# Tcp11l2 (T-complex protein 11-like protein 2), Mus musculus

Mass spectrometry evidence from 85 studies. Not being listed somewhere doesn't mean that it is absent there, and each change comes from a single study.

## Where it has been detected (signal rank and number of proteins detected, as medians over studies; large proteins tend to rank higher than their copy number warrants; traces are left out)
- fetal liver HSPCs [no. 1100 of 3800 (1 study)]
- RAW264.7 cells [no. 1600 of 4900 (1 study)]
- reticulocytes [no. 1300 of 2000 (1 study)]
- NIH-3T3 cells [no. 2600 of 6800 (1 study)]
- left ventricle [no. 2500 of 5000 (2 studies, 2300 to 2600)]
- heart left ventricle [no. 2500 of 5000 (1 study)]
- testis [no. 3600 of 9500 (2 studies, 2600 to 4500)]
- bone marrow [no. 3200 of 7600 (2 studies, 3000 to 3400)]
- Hepa 1-6 cells [no. 3200 of 7800 (1 study)]
- podocytes [no. 3200 of 7400 (1 study)]
- bone marrow neutrophils [no. 2500 of 4200 (1 study)]
- soleus muscle [no. 2700 of 4800 (1 study)]
- heart [no. 2800 of 4800 (15 studies, middle half 2100 to 2900)]
- mini-oocytes [no. 3100 of 6000 (1 study)]
- diaphragm [no. 3200 of 6100 (1 study)]
- B cells [no. 3400 of 6800 (2 studies, 3300 to 3600)]
- pancreatic cancer cells [no. 3600 of 7100 (1 study)]
- liver [no. 3700 of 7200 (7 studies, 2400 to 5300)]
- hepatoma cells [no. 4100 of 8600 (1 study)]
- IMG microglial cells [no. 4000 of 7700 (2 studies, 3700 to 4300)]
- right ventricle [no. 3300 of 4900 (3 studies, 2400 to 3400)]
- retina [no. 4100 of 7700 (1 study)]
- small intestine [no. 3900 of 6900 (1 study)]
- BV-2 cells [no. 4500 of 8100 (1 study)]
- kidney glomerulus [no. 4700 of 8800 (1 study)]
- spleen [no. 4500 of 8100 (7 studies, 3300 to 5300)]
- blood myeloid cells [no. 4000 of 6000 (1 study)]
- CD4+ T cells [no. 4500 of 7400 (3 studies, 2800 to 4800)]
- colon [no. 4900 of 8800 (1 study)]
- forearm bone [no. 4200 of 6400 (1 study)]
- femur [no. 4100 of 6200 (1 study)]
- forebrain [no. 4600 of 7600 (1 study)]
- lung [no. 5000 of 8800 (4 studies, 4500 to 5400)]
- pelvis [no. 4200 of 6100 (1 study)]
- glomeruli [no. 5400 of 9700 (1 study)]
- fibroblasts [no. 5200 of 7900 (1 study)]
- thymus [no. 5300 of 8000 (1 study)]
- hippocampus [no. 5900 of 8400 (1 study)]

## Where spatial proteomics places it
- cytoplasm [liver]

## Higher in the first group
- TLR9 ligand added vs none, in wild-type B cells stimulated with anti-IgM and anti-CD40 — splenic CD23+ B cells from mice, purified and stimulated in vitro — 1.8x (n=4)
- TLR9 ligand added vs none, in Rock1 knockout B cells stimulated with anti-IgM and anti-CD40 — splenic CD23+ B cells from mice, purified and stimulated in vitro — 2.1x (n=4)
- high-fat diet vs normal chow diet — interscapular brown adipose tissue of mice — 1.5x (n=4)
- Foxk1 knockout vs wild type, CD3/CD28 stimulation for 24 h — CD8+ T cells from wild-type mice — 1.8x (n=4)
- day 4 neutrophils vs day 0 progenitors, control cells — neutrophils differentiated from mouse Hoxb8 cells for 4 days vs mouse Hoxb8 cell-derived progenitors, before differentiation — quantified only in d4 control (n=3)
- Foxn1 overexpression vs GFP control, both in normoxia — cultured mouse keratinocytes co-cultured with dermal fibroblasts — 5.9x
- Foxn1 overexpression vs GFP control, both in hypoxia — cultured mouse keratinocytes co-cultured with dermal fibroblasts — 2.2x
- NPLC0393 vs no NPLC0393, both with CCl4 — liver of male C57BL/6 mice — 1.4x (n=3)
- 450 mOsm/l medium vs 350 mOsm/l control, both at 37 °C — quiescent primary lung fibroblasts from mice, grown to confluence in culture — 1.5x (n=2)
- Psmb7 knockout vs ROSA control knockout, both stimulated with LPS — RAW264.7-Dox-Cas9 mouse macrophage cells with Cas9 induced by doxycycline — 5.3x (n=3)
- zygotene vs leptotene spermatocytes — sorted male germ cells from mouse testis — 18x (n=3)
- early pachytene vs zygotene spermatocytes — sorted male germ cells from mouse testis — 2.4x (n=3)

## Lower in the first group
- Cmtr1 conditional knockout vs control — naive CD4 T cells from mouse lymph nodes, FACS sorted and activated for 20 h on plate-bound anti-CD3 and anti-CD28 — 1.4x (n=4)
- LPS + IL-4 stimulation vs naive — primary B cells from mouse lymph nodes, activated in culture — 18x (n=3)
- activated vs naive — primary B cells from mouse lymph nodes — quantified only in Naive (n=3)
- LPS and IL-4 (24 h) vs naive — CD19+ B cells sorted from lymph nodes of adult C57BL/6 mice — 14x (n=3)
- anti-CD40 (40 h) vs naive — B cells purified from lymph nodes of adult C57BL/6 mice — 2.7x (n=3)
- anti-CD40 + IL-4 (40 h) vs naive — B cells purified from lymph nodes of adult C57BL/6 mice — 14x (n=3)
- anti-IgM (40 h) vs naive — B cells purified from lymph nodes of adult C57BL/6 mice — 11x (n=3)
- anti-IgM + anti-CD40 (40 h) vs naive — B cells purified from lymph nodes of adult C57BL/6 mice — quantified only in naive (n=3)
- anti-IgM + IL-4 (40 h) vs naive — B cells purified from lymph nodes of adult C57BL/6 mice — 17x (n=3)
- Compound 27 Elovl1 inhibitor (5 days) vs vehicle — cytoplasmic fraction of bone marrow cells from INR leukemic mice co-cultured with bone marrow endothelial cells — 1.6x (n=3)
- Compound 27 Elovl1 inhibitor (7 days) vs vehicle — membrane fraction of bone marrow cells from INR leukemic mice co-cultured with bone marrow endothelial cells — 2.1x (n=3)
- FOXK1 overexpression vs empty vector, both activated with CD3/CD28 for 48 h — primary CD4+ T cells from mice transduced with a Foxk1 vector vs primary CD4+ T cells from mice transduced with an empty vector — 1.5x (n=4)
- CD3/CD28 activation for 24 h vs non-stimulated, empty vector — primary CD4+ T cells from mice transduced with an empty vector — 2.3x (n=4)
- CD3/CD28 activation for 48 h vs non-stimulated, empty vector — primary CD4+ T cells from mice transduced with an empty vector — 2.3x (n=4)
- CD3/CD28 stimulation for 48 h vs not stimulated, Foxk1 knockout — CD8+ T cells from wild-type mice — 2.7x (n=4)
- heterozygous Chchd10 mutant knock-in vs wild type — heart tissue of mice — 1.6x (n=4)
- 6-AN/Cys@ZIF-8 (24 h) vs untreated — mouse Hepa1-6 hepatoma cells — 2.5x (n=4)
- LPS (24 h) vs untreated, in wild type cells — immortalized adult-derived mouse microglial (IMG) cells — 2.2x (n=3)
- LPS (24 h) vs untreated, in Kdm5b knockout cells — immortalized adult-derived mouse microglial (IMG) cells — 2.1x (n=3)
- Slc6a6 (TauT) knockout vs wild type — Lin-negative leukemia stem cells sorted from spleens of leukemic mice — 1.8x (n=5)
- hepatocyte Tsc1 knockout with RagA GTP vs wild type — livers of adult female mice after 24 h fasting — 1.7x (n=4)
- Neisseria OMVs (50 µg/mL, 24 h) vs PBS — mouse macrophages in culture — 4.4x (n=3)
- IL-4 and IL-33 vs untreated — cultured primary mouse mast cells — 2.6x (n=4)
- IgE, IL-4 and IL-33 vs untreated — cultured primary mouse mast cells — 3.2x (n=4)
- heat stress vs control — mouse RAW264.7 macrophage cells — 1.6x (n=3)
- Pkp2 conditional knockout vs control — right ventricle of mice — 1.4x (n=5)
- early diplotene vs late pachytene spermatocytes — sorted male germ cells from mouse testis — 1.6x (n=3)

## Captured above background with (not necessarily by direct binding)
- TUBA4A pull-down vs GFP alone — affinity pull-downs from cultured mouse cells — quantified only in TUBA4A bait (n=8)
- Avi-PLEKHS1 pull-down vs untagged control pull-down, Pten wild type — streptavidin pull-downs from prostate of mice — 5.5x (n=2)

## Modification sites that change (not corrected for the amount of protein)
- S16 phosphorylation (Q8K1H7): dexamethasone vs untreated, both insulin-stimulated — mouse 3T3-L1 adipocytes differentiated in culture — 1.5x higher (n=4)
- S16 phosphorylation (Q8K1H7): dexamethasone vs untreated, both unstimulated — mouse 3T3-L1 adipocytes differentiated in culture — 1.8x higher (n=4)
- S16 phosphorylation (Q8K1H7): JAK2 V617F vs wild-type JAK2, both untreated — mouse Ba/F3 pro-B cells expressing JAK2 — 2.6x lower (n=4)
- S16 phosphorylation (Q8K1H7): quizartinib (24 h) vs untreated — mouse Ba/F3 cells expressing FLT3-ITD with the insertion in the juxtamembrane domain — 2.4x higher (n=4)
- S16 phosphorylation (Q8K1H7): 32 °C vs 37 °C, both in 350 mOsm/l medium — quiescent primary lung fibroblasts from mice, grown to confluence in culture — 2.5x lower (n=2)
- S46 phosphorylation (Q8K1H7): insulin (100 nM, 10 min) vs no insulin, in control cells — mouse 3T3-L1 adipocytes differentiated in culture — 3.2x lower (n=6)
- S46 phosphorylation (Q8K1H7): dexamethasone vs untreated, both insulin-stimulated — mouse 3T3-L1 adipocytes differentiated in culture — 3.5x higher (n=4)
- S50 phosphorylation (Q8K1H7): JAK2 V617F vs wild-type JAK2, both untreated — mouse Ba/F3 pro-B cells expressing JAK2 — 1.8x lower (n=4)
- S50 and/or S55 phosphorylation (Q8K1H7): 450 mOsm/l medium vs 350 mOsm/l control, both at 37 °C — quiescent primary lung fibroblasts from mice, grown to confluence in culture — 1.7x higher (n=2)
- S50 and/or S55 phosphorylation (Q8K1H7): 32 °C vs 37 °C, both in 350 mOsm/l medium — quiescent primary lung fibroblasts from mice, grown to confluence in culture — 1.8x lower (n=2)
- S55 phosphorylation (Q8K1H7): ruxolitinib and EPO vs EPO alone, wild-type JAK2 — mouse Ba/F3 pro-B cells expressing JAK2 — quantified only in WT EPO (n=4)
- S55 phosphorylation (Q8K1H7): MEK inhibitor vs DMSO — mouse Ba/F3 pro-B cells expressing JAK2 V617F — quantified only in MEK inhibitor (n=4)
- S55 phosphorylation (Q8K1H7): quizartinib (24 h) vs untreated — mouse Ba/F3 cells expressing FLT3-ITD with the insertion in the tyrosine kinase domain — 3.2x higher (n=4)